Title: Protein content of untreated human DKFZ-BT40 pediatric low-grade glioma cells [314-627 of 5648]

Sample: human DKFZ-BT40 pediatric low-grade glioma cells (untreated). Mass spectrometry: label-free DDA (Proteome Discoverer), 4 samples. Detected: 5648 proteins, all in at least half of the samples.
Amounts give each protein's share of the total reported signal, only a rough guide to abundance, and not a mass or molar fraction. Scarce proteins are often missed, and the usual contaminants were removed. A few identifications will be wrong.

* FAM83D, Protein FAM83D [Q9H4H8] | 0.048%
* CNN3, Calponin-3 [Q15417] | 0.048%
* DDX5, Probable ATP-dependent RNA helicase DDX5 [P17844] | 0.048%
* IARS1, Isoleucine--tRNA ligase, cytoplasmic [P41252] | 0.048%
* CYB5R2, NADH-cytochrome b5 reductase 2 [Q6BCY4] | 0.047%
* RPS19, Small ribosomal subunit protein eS19 [P39019] | 0.047%
* KARS1, Lysine--tRNA ligase [Q15046] | 0.047%
* ARPC1B, Actin-related protein 2/3 complex subunit 1B [O15143] | 0.047%
* EFHD2, EF-hand domain-containing protein D2 [Q96C19] | 0.047%
* TUBB2A, Tubulin beta-2A chain [Q13885] | 0.047%
* SERPINB6, Serpin B6 [P35237] | 0.047%
* CTSD, Cathepsin D [P07339] | 0.047%
* GLUD1, Glutamate dehydrogenase 1, mitochondrial [P00367] | 0.047%
* CTTN, Src substrate cortactin [Q14247] | 0.046%
* TMPO, Lamina-associated polypeptide 2, isoform alpha [P42166] | 0.046%
* SVIL, Supervillin [O95425] | 0.046%
* ASNS, Asparagine synthetase [glutamine-hydrolyzing] [P08243] | 0.046%
* PLXNB2, Plexin-B2 [O15031] | 0.046%
* HSPH1, Heat shock protein 105 kDa [Q92598] | 0.046%
* RHOA, Transforming protein RhoA [P61586] | 0.046%
* ATP5PB, ATP synthase peripheral stalk subunit b, mitochondrial [P24539] | 0.045%
* GLB1, Beta-galactosidase [P16278] | 0.045%
* COL6A1, Collagen alpha-1(VI) chain [P12109] | 0.045%
* DARS1, Aspartate--tRNA ligase, cytoplasmic [P14868] | 0.045%
* SLC25A3, Solute carrier family 25 member 3 [Q00325] | 0.045%
* DHX15, ATP-dependent RNA helicase DHX15 [O43143] | 0.045%
* AHNAK2, Protein AHNAK2 [Q8IVF2] | 0.045%
* TALDO1, Transaldolase [P37837] | 0.045%
* LARS1, Leucine--tRNA ligase, cytoplasmic [Q9P2J5] | 0.044%
* RPS9, Small ribosomal subunit protein uS4 [P46781] | 0.044%
* ZYX, Zyxin [Q15942] | 0.044%
* SF3B2, Splicing factor 3B subunit 2 [Q13435] | 0.044%
* ACAT1, Acetyl-CoA acetyltransferase, mitochondrial [P24752] | 0.044%
* CALM3, Calmodulin-3 [P0DP25] | 0.044%
* ERAP1, Endoplasmic reticulum aminopeptidase 1 [Q9NZ08] | 0.044%
* RBMX, RNA-binding motif protein, X chromosome [P38159] | 0.044%
* MTHFD1, C-1-tetrahydrofolate synthase, cytoplasmic [P11586] | 0.044%
* DECR1, 2,4-dienoyl-CoA reductase [(3E)-enoyl-CoA-producing], mitochondrial [Q16698] | 0.044%
* SDHA, Succinate dehydrogenase [ubiquinone] flavoprotein subunit, mitochondrial [P31040] | 0.044%
* RPS11, Small ribosomal subunit protein uS17 [P62280] | 0.044%
* YBX3, Y-box-binding protein 3 [P16989] | 0.043%
* UQCRC1, Cytochrome b-c1 complex subunit 1, mitochondrial [P31930] | 0.043%
* TPR, Nucleoprotein TPR [P12270] | 0.043%
* HADHB, Trifunctional enzyme subunit beta, mitochondrial [P55084] | 0.043%
* KHDRBS1, KH domain-containing, RNA-binding, signal transduction-associated protein 1 [Q07666] | 0.043%
* CAPZB, F-actin-capping protein subunit beta [P47756] | 0.043%
* PSMC5, 26S proteasome regulatory subunit 8 [P62195] | 0.043%
* COPB2, Coatomer subunit beta' [P35606] | 0.043%
* ARPC2, Actin-related protein 2/3 complex subunit 2 [O15144] | 0.043%
* IMMT, MICOS complex subunit MIC60 [Q16891] | 0.042%
* NASP, Nuclear autoantigenic sperm protein [P49321] | 0.042%
* GNB1, Guanine nucleotide-binding protein G(I)/G(S)/G(T) subunit beta-1 [P62873] | 0.042%
* UGDH, UDP-glucose 6-dehydrogenase [O60701] | 0.042%
* SF3B3, Splicing factor 3B subunit 3 [Q15393] | 0.042%
* ITGA6, Integrin alpha-6 [P23229] | 0.042%
* FLNC, Filamin-C [Q14315] | 0.042%
* EIF2S1, Eukaryotic translation initiation factor 2 subunit 1 [P05198] | 0.042%
* PSMA7, Proteasome subunit alpha type-7 [O14818] | 0.042%
* PRMT1, Protein arginine N-methyltransferase 1 [Q99873] | 0.042%
* PPP1CA, Serine/threonine-protein phosphatase PP1-alpha catalytic subunit [P62136] | 0.042%
* GPD2, Glycerol-3-phosphate dehydrogenase, mitochondrial [P43304] | 0.042%
* CAV1, Caveolin-1 [Q03135] | 0.042%
* SEC61A1, Protein transport protein Sec61 subunit alpha isoform 1 [P61619] | 0.041%
* PSMA1, Proteasome subunit alpha type-1 [P25786] | 0.041%
* RUVBL2, RuvB-like 2 [Q9Y230] | 0.041%
* TPP2, Tripeptidyl-peptidase 2 [P29144] | 0.041%
* MIF, Macrophage migration inhibitory factor [P14174] | 0.041%
* HSD17B10, 3-hydroxyacyl-CoA dehydrogenase type-2 [Q99714] | 0.041%
* RPS17, Small ribosomal subunit protein eS17 [P08708] | 0.041%
* NACA, Nascent polypeptide-associated complex subunit alpha [Q13765] | 0.041%
* CSE1L, Exportin-2 [P55060] | 0.041%
* PEBP1, Phosphatidylethanolamine-binding protein 1 [P30086] | 0.041%
* GBP1, Guanylate-binding protein 1 [P32455] | 0.041%
* ACIN1, Apoptotic chromatin condensation inducer in the nucleus [Q9UKV3] | 0.04%
* GSN, Gelsolin [P06396] | 0.04%
* HNRNPR, Heterogeneous nuclear ribonucleoprotein R [O43390] | 0.04%
* RPL10A, Large ribosomal subunit protein uL1 [P62906] | 0.04%
* EIF3B, Eukaryotic translation initiation factor 3 subunit B [P55884] | 0.04%
* RPL17, Large ribosomal subunit protein uL22 [P18621] | 0.04%
* ACTR2, Actin-related protein 2 [P61160] | 0.04%
* PSME1, Proteasome activator complex subunit 1 [Q06323] | 0.04%
* RPL23, Large ribosomal subunit protein uL14 [P62829] | 0.04%
* PSMB1, Proteasome subunit beta type-1 [P20618] | 0.04%
* RAB7A, Ras-related protein Rab-7a [P51149] | 0.039%
* CORO1C, Coronin-1C [Q9ULV4] | 0.039%
* MMP14, Matrix metalloproteinase-14 [P50281] | 0.039%
* SLC3A2, Amino acid transporter heavy chain SLC3A2 [P08195] | 0.039%
* NIBAN2, Protein Niban 2 [Q96TA1] | 0.039%
* MYO9B, Unconventional myosin-IXb [Q13459] | 0.039%
* DDB1, DNA damage-binding protein 1 [Q16531] | 0.039%
* MARS1, Methionine--tRNA ligase, cytoplasmic [P56192] | 0.039%
* ANP32A, Acidic leucine-rich nuclear phosphoprotein 32 family member A [P39687] | 0.038%
* CAD, Multifunctional protein CAD [P27708] | 0.038%
* LMAN2, Vesicular integral-membrane protein VIP36 [Q12907] | 0.038%
* C1QBP, Complement component 1 Q subcomponent-binding protein, mitochondrial [Q07021] | 0.038%
* PSMC4, 26S proteasome regulatory subunit 6B [P43686] | 0.038%
* RUVBL1, RuvB-like 1 [Q9Y265] | 0.038%
* RECQL, ATP-dependent DNA helicase Q1 [P46063] | 0.038%
* RPS27, Small ribosomal subunit protein eS27 [P42677] | 0.038%
* APEX1, DNA repair nuclease/redox regulator APEX1 [P27695] | 0.038%
* PGD, 6-phosphogluconate dehydrogenase, decarboxylating [P52209] | 0.038%
* PCNA, Proliferating cell nuclear antigen [P12004] | 0.037%
* RPL15, Large ribosomal subunit protein eL15 [P61313] | 0.037%
* EIF3C, Eukaryotic translation initiation factor 3 subunit C [Q99613] | 0.037%
* RPL8, Large ribosomal subunit protein uL2 [P62917] | 0.037%
* TNKS1BP1, 182 kDa tankyrase-1-binding protein [Q9C0C2] | 0.037%
* ERH, Enhancer of rudimentary homolog [P84090] | 0.037%
* PDLIM4, PDZ and LIM domain protein 4 [P50479] | 0.037%
* PSMD11, 26S proteasome non-ATPase regulatory subunit 11 [O00231] | 0.037%
* PCBP2, Poly(rC)-binding protein 2 [Q15366] | 0.037%
* IPO5, Importin-5 [O00410] | 0.037%
* TXN, Thioredoxin [P10599] | 0.036%
* PYGL, Glycogen phosphorylase, liver form [P06737] | 0.036%
* GLO1, Lactoylglutathione lyase [Q04760] | 0.036%
* RPS5, Small ribosomal subunit protein uS7 [P46782] | 0.036%
* PAICS, Bifunctional phosphoribosylaminoimidazole carboxylase/phosphoribosylaminoimidazole succinocarboxamide synthetase [P22234] | 0.036%
* PFKP, ATP-dependent 6-phosphofructokinase, platelet type [Q01813] | 0.036%
* CTSL, Procathepsin L [P07711] | 0.036%
* MDH1, Malate dehydrogenase, cytoplasmic [P40925] | 0.036%
* PSMA6, Proteasome subunit alpha type-6 [P60900] | 0.036%
* NARS1, Asparagine--tRNA ligase, cytoplasmic [O43776] | 0.036%
* THRAP3, Thyroid hormone receptor-associated protein 3 [Q9Y2W1] | 0.035%
* KIF5B, Kinesin-1 heavy chain [P33176] | 0.035%
* OCIAD1, OCIA domain-containing protein 1 [Q9NX40] | 0.035%
* UBE4A, Ubiquitin conjugation factor E4 A [Q14139] | 0.035%
* LGALS3BP, Galectin-3-binding protein [Q08380] | 0.035%
* SEPTIN2, Septin-2 [Q15019] | 0.035%
* PRPF19, Pre-mRNA-processing factor 19 [Q9UMS4] | 0.035%
* PAK2, Serine/threonine-protein kinase PAK 2 [Q13177] | 0.035%
* FARSB, Phenylalanine--tRNA ligase beta subunit [Q9NSD9] | 0.035%
* SEPTIN11, Septin-11 [Q9NVA2] | 0.035%
* DBN1, Drebrin [Q16643] | 0.035%
* ERO1A, ERO1-like protein alpha [Q96HE7] | 0.035%
* TNS3, Tensin-3 [Q68CZ2] | 0.035%
* RPS10, Small ribosomal subunit protein eS10 [P46783] | 0.035%
* ITGA5, Integrin alpha-5 [P08648] | 0.035%
* SERBP1, SERPINE1 mRNA-binding protein 1 [Q8NC51] | 0.035%
* MYO1C, Unconventional myosin-Ic [O00159] | 0.035%
* RNH1, Ribonuclease inhibitor [P13489] | 0.034%
* MACROH2A1, Core histone macro-H2A.1 [O75367] | 0.034%
* SRSF7, Serine/arginine-rich splicing factor 7 [Q16629] | 0.034%
* RANBP2, E3 SUMO-protein ligase RanBP2 [P49792] | 0.034%
* ARHGDIA, Rho GDP-dissociation inhibitor 1 [P52565] | 0.034%
* SNRPD2, Small nuclear ribonucleoprotein Sm D2 [P62316] | 0.034%
* DDX3X, ATP-dependent RNA helicase DDX3X [O00571] | 0.034%
* ABCE1, ATP-binding cassette sub-family E member 1 [P61221] | 0.034%
* TBCA, Tubulin-specific chaperone A [O75347] | 0.034%
* PSMD3, 26S proteasome non-ATPase regulatory subunit 3 [O43242] | 0.034%
* VARS1, Valine--tRNA ligase [P26640] | 0.034%
* CLIC4, Chloride intracellular channel protein 4 [Q9Y696] | 0.034%
* RANGAP1, Ran GTPase-activating protein 1 [P46060] | 0.034%
* RPN2, Dolichyl-diphosphooligosaccharide--protein glycosyltransferase subunit 2 [P04844] | 0.034%
* PLOD3, Multifunctional procollagen lysine hydroxylase and glycosyltransferase LH3 [O60568] | 0.034%
* SYNM, Synemin [O15061] | 0.034%
* GTF2I, General transcription factor II-I [P78347] | 0.034%
* SLC25A6, ADP/ATP translocase 3 [P12236] | 0.033%
* ACADVL, Very long-chain specific acyl-CoA dehydrogenase, mitochondrial [P49748] | 0.033%
* PPA1, Inorganic pyrophosphatase [Q15181] | 0.033%
* HK1, Hexokinase-1 [P19367] | 0.033%
* COPB1, Coatomer subunit beta [P53618] | 0.033%
* IDH1, Isocitrate dehydrogenase [NADP] cytoplasmic [O75874] | 0.033%
* PSMD1, 26S proteasome non-ATPase regulatory subunit 1 [Q99460] | 0.033%
* UQCRC2, Cytochrome b-c1 complex subunit 2, mitochondrial [P22695] | 0.033%
* CYCS, Cytochrome c [P99999] | 0.033%
* RPLP1, Large ribosomal subunit protein P1 [P05386] | 0.033%
* RPL22, Large ribosomal subunit protein eL22 [P35268] | 0.033%
* RAB2A, Ras-related protein Rab-2A [P61019] | 0.033%
* TFRC, Transferrin receptor protein 1 [P02786] | 0.033%
* NUCKS1, Nuclear ubiquitous casein and cyclin-dependent kinase substrate 1 [Q9H1E3] | 0.033%
* ARHGDIB, Rho GDP-dissociation inhibitor 2 [P52566] | 0.033%
* YWHAG, 14-3-3 protein gamma [P61981] | 0.033%
* RAC1, Ras-related C3 botulinum toxin substrate 1 [P63000] | 0.033%
* RPL18A, Large ribosomal subunit protein eL20 [Q02543] | 0.033%
* RPL32, Large ribosomal subunit protein eL32 [P62910] | 0.033%
* PSMA3, Proteasome subunit alpha type-3 [P25788] | 0.033%
* PNP, Purine nucleoside phosphorylase [P00491] | 0.033%
* FBL, rRNA 2'-O-methyltransferase fibrillarin [P22087] | 0.033%
* IMPDH2, Inosine-5'-monophosphate dehydrogenase 2 [P12268] | 0.033%
* IARS2, Isoleucine--tRNA ligase, mitochondrial [Q9NSE4] | 0.033%
* SUPT16H, FACT complex subunit SPT16 [Q9Y5B9] | 0.032%
* PHGDH, D-3-phosphoglycerate dehydrogenase [O43175] | 0.032%
* PTGES3, Prostaglandin E synthase 3 [Q15185] | 0.032%
* ADH5, Alcohol dehydrogenase class-3 [P11766] | 0.032%
* UPF1, Regulator of nonsense transcripts 1 [Q92900] | 0.032%
* QARS1, Glutamine--tRNA ligase [P47897] | 0.032%
* SAFB, Scaffold attachment factor B1 [Q15424] | 0.032%
* RAB11B, Ras-related protein Rab-11B [Q15907] | 0.032%
* CBR1, Carbonyl reductase [NADPH] 1 [P16152] | 0.032%
* IPO7, Importin-7 [O95373] | 0.032%
* IGF2BP1, Insulin-like growth factor 2 mRNA-binding protein 1 [Q9NZI8] | 0.031%
* ARPC4, Actin-related protein 2/3 complex subunit 4 [P59998] | 0.031%
* CD93, Complement component C1q receptor [Q9NPY3] | 0.031%
* PSMC3, 26S proteasome regulatory subunit 6A [P17980] | 0.031%
* DDX21, Nucleolar RNA helicase 2 [Q9NR30] | 0.031%
* GPI, Glucose-6-phosphate isomerase [P06744] | 0.031%
* XPO1, Exportin-1 [O14980] | 0.031%
* RAD23B, UV excision repair protein RAD23 homolog B [P54727] | 0.03%
* ENSEMBL:ENSBTAP00000025008, (Bos taurus) hypothetical protein | 0.03%
* EEA1, Early endosome antigen 1 [Q15075] | 0.03%
* BZW1, eIF5-mimic protein 2 [Q7L1Q6] | 0.03%
* S100A13, Protein S100-A13 [Q99584] | 0.03%
* ATP5PO, ATP synthase peripheral stalk subunit OSCP, mitochondrial [P48047] | 0.03%
* COTL1, Coactosin-like protein [Q14019] | 0.03%
* DLD, Dihydrolipoyl dehydrogenase, mitochondrial [P09622] | 0.03%
* SRSF2, Serine/arginine-rich splicing factor 2 [Q01130] | 0.03%
* DDX1, ATP-dependent RNA helicase DDX1 [Q92499] | 0.03%
* MCM6, DNA replication licensing factor MCM6 [Q14566] | 0.03%
* RSRC2, Arginine/serine-rich coiled-coil protein 2 [Q7L4I2] | 0.03%
* SNRNP70, U1 small nuclear ribonucleoprotein 70 kDa [P08621] | 0.03%
* PRDX4, Peroxiredoxin-4 [Q13162] | 0.03%
* LAP3, Cytosol aminopeptidase [P28838] | 0.03%
* RPL36, Large ribosomal subunit protein eL36 [Q9Y3U8] | 0.03%
* STRAP, Serine-threonine kinase receptor-associated protein [Q9Y3F4] | 0.03%
* RBM14, RNA-binding protein 14 [Q96PK6] | 0.03%
* ADAR, Double-stranded RNA-specific adenosine deaminase [P55265] | 0.03%
* SFXN1, Sideroflexin-1 [Q9H9B4] | 0.03%
* SNRPB, Small nuclear ribonucleoprotein-associated proteins B and B' [P14678] | 0.029%
* HNRNPH3, Heterogeneous nuclear ribonucleoprotein H3 [P31942] | 0.029%
* PRDX5, Peroxiredoxin-5, mitochondrial [P30044] | 0.029%
* EWSR1, RNA-binding protein EWS [Q01844] | 0.029%
* MCM7, DNA replication licensing factor MCM7 [P33993] | 0.029%
* RPL30, Large ribosomal subunit protein eL30 [P62888] | 0.029%
* COX5A, Cytochrome c oxidase subunit 5A, mitochondrial [P20674] | 0.029%
* MCM3, DNA replication licensing factor MCM3 [P25205] | 0.029%
* EIF4A3, Eukaryotic initiation factor 4A-III [P38919] | 0.029%
* CAPZA1, F-actin-capping protein subunit alpha-1 [P52907] | 0.029%
* PSMC1, 26S proteasome regulatory subunit 4 [P62191] | 0.029%
* LAMC1, Laminin subunit gamma-1 [P11047] | 0.029%
* NDUFS1, NADH-ubiquinone oxidoreductase 75 kDa subunit, mitochondrial [P28331] | 0.029%
* COX5B, Cytochrome c oxidase subunit 5B, mitochondrial [P10606] | 0.028%
* RPS28, Small ribosomal subunit protein eS28 [P62857] | 0.028%
* RPL21, Large ribosomal subunit protein eL21 [P46778] | 0.028%
* HSDL2, Hydroxysteroid dehydrogenase-like protein 2 [Q6YN16] | 0.028%
* STOML2, Stomatin-like protein 2, mitochondrial [Q9UJZ1] | 0.028%
* ITGA10, Integrin alpha-10 [O75578] | 0.028%
* CBX3, Chromobox protein homolog 3 [Q13185] | 0.028%
* H1-5, Histone H1.5 [P16401] | 0.028%
* RPL9, Large ribosomal subunit protein uL6 [P32969] | 0.028%
* ANP32B, Acidic leucine-rich nuclear phosphoprotein 32 family member B [Q92688] | 0.028%
* UBE2N, Ubiquitin-conjugating enzyme E2 N [P61088] | 0.028%
* EIF3I, Eukaryotic translation initiation factor 3 subunit I [Q13347] | 0.028%
* MACF1, Microtubule-actin cross-linking factor 1, isoforms 1/2/3/4/5 [Q9UPN3] | 0.027%
* ST13, Hsc70-interacting protein [P50502] | 0.027%
* GOT1, Aspartate aminotransferase, cytoplasmic [P17174] | 0.027%
* COPG1, Coatomer subunit gamma-1 [Q9Y678] | 0.027%
* CAVIN1, Caveolae-associated protein 1 [Q6NZI2] | 0.027%
* P3H1, Prolyl 3-hydroxylase 1 [Q32P28] | 0.027%
* PSMC6, 26S proteasome regulatory subunit 10B [P62333] | 0.027%
* RCN1, Reticulocalbin-1 [Q15293] | 0.027%
* GNAI2, Guanine nucleotide-binding protein G(i) subunit alpha-2 [P04899] | 0.027%
* CAPRIN1, Caprin-1 [Q14444] | 0.027%
* NUP93, Nuclear pore complex protein Nup93 [Q8N1F7] | 0.027%
* COL1A2, Collagen alpha-2(I) chain [P08123] | 0.027%
* RBM39, RNA-binding protein 39 [Q14498] | 0.027%
* IGF2R, Cation-independent mannose-6-phosphate receptor [P11717] | 0.027%
* API5, Apoptosis inhibitor 5 [Q9BZZ5] | 0.027%
* RPS13, Small ribosomal subunit protein uS15 [P62277] | 0.027%
* COX4I1, Cytochrome c oxidase subunit 4 isoform 1, mitochondrial [P13073] | 0.027%
* SSRP1, FACT complex subunit SSRP1 [Q08945] | 0.027%
* MT2A, Metallothionein-2 [P02795] | 0.027%
* SUMO1, Small ubiquitin-related modifier 1 [P63165] | 0.026%
* EIF4G2, Eukaryotic translation initiation factor 4 gamma 2 [P78344] | 0.026%
* MANF, Mesencephalic astrocyte-derived neurotrophic factor [P55145] | 0.026%
* FKBP4, Peptidyl-prolyl cis-trans isomerase FKBP4 [Q02790] | 0.026%
* ALDH2, Aldehyde dehydrogenase, mitochondrial [P05091] | 0.026%
* PSME2, Proteasome activator complex subunit 2 [Q9UL46] | 0.026%
* GLG1, Golgi apparatus protein 1 [Q92896] | 0.026%
* DTYMK, Thymidylate kinase [P23919] | 0.026%
* CDC42, Cell division control protein 42 homolog [P60953] | 0.026%
* RTN1, Reticulon-1 [Q16799] | 0.026%
* COL18A1, Collagen alpha-1(XVIII) chain [P39060] | 0.026%
* ATL3, Atlastin-3 [Q6DD88] | 0.026%
* LUC7L2, Putative RNA-binding protein Luc7-like 2 [Q9Y383] | 0.026%
* HNRNPUL1, Heterogeneous nuclear ribonucleoprotein U-like protein 1 [Q9BUJ2] | 0.026%
* SKIC2, Superkiller complex protein 2 [Q15477] | 0.026%
* SLC25A12, Electrogenic aspartate/glutamate antiporter SLC25A12, mitochondrial [O75746] | 0.026%
* PSMA5, Proteasome subunit alpha type-5 [P28066] | 0.026%
* RPS26, Small ribosomal subunit protein eS26 [P62854] | 0.026%
* EIF3E, Eukaryotic translation initiation factor 3 subunit E [P60228] | 0.025%
* GCN1, Stalled ribosome sensor GCN1 [Q92616] | 0.025%
* SNU13, NHP2-like protein 1 [P55769] | 0.025%
* PARP1, Poly [ADP-ribose] polymerase 1 [P09874] | 0.025%
* TCOF1, Treacle protein [Q13428] | 0.025%
* MCM4, DNA replication licensing factor MCM4 [P33991] | 0.025%
* RARS1, Arginine--tRNA ligase, cytoplasmic [P54136] | 0.025%
* PLOD1, Procollagen-lysine,2-oxoglutarate 5-dioxygenase 1 [Q02809] | 0.025%
* HP1BP3, Heterochromatin protein 1-binding protein 3 [Q5SSJ5] | 0.025%
* SLC25A24, Mitochondrial adenyl nucleotide antiporter SLC25A24 [Q6NUK1] | 0.025%
* TOR4A, Torsin-4A [Q9NXH8] | 0.025%
* NUCB1, Nucleobindin-1 [Q02818] | 0.025%
* GMPS, GMP synthase [glutamine-hydrolyzing] [P49915] | 0.025%
* APMAP, Adipocyte plasma membrane-associated protein [Q9HDC9] | 0.025%
* SF3A1, Splicing factor 3A subunit 1 [Q15459] | 0.025%
* EDC4, Enhancer of mRNA-decapping protein 4 [Q6P2E9] | 0.025%
* PDCD4, Programmed cell death protein 4 [Q53EL6] | 0.025%
* EZR, Ezrin [P15311] | 0.025%
* MAT2A, S-adenosylmethionine synthase isoform type-2 [P31153] | 0.025%
* TUBA4A, Tubulin alpha-4A chain [P68366] | 0.025%
* G6PD, Glucose-6-phosphate 1-dehydrogenase [P11413] | 0.025%
* PSME3, Proteasome activator complex subunit 3 [P61289] | 0.025%
* NOMO2, BOS complex subunit NOMO2 [Q5JPE7] | 0.024%
* UBAP2L, Ubiquitin-associated protein 2-like [Q14157] | 0.024%
* SRI, Sorcin [P30626] | 0.024%
* U2AF2, Splicing factor U2AF 65 kDa subunit [P26368] | 0.024%
* SMARCA4, SWI/SNF-related matrix-associated actin-dependent regulator of chromatin subfamily A member 4 [P51532] | 0.024%
* SWAP70, Switch-associated protein 70 [Q9UH65] | 0.024%
* KTN1, Kinectin [Q86UP2] | 0.024%
* NAP1L4, Nucleosome assembly protein 1-like 4 [Q99733] | 0.024%
* CDK2, Cyclin-dependent kinase 2 [P24941] | 0.024%
* P4HA1, Prolyl 4-hydroxylase subunit alpha-1 [P13674] | 0.024%
* METTL3, N(6)-adenosine-methyltransferase catalytic subunit METTL3 [Q86U44] | 0.024%
* VRK1, Serine/threonine-protein kinase VRK1 [Q99986] | 0.024%
* NAMPT, Nicotinamide phosphoribosyltransferase [P43490] | 0.024%
* ECHS1, Enoyl-CoA hydratase, mitochondrial [P30084] | 0.024%